**Tc00.1047053506789.240 – Uncharacterized protein, Trypanosoma cruzi**

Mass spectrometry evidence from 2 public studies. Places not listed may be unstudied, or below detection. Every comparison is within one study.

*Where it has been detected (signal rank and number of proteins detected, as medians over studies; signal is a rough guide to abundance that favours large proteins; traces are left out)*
cultured cells  #1100 of 1900 (1 study)
epimastigotes  #3000 of 7500 (1 study)
amastigotes  #3100 of 4700 (1 study)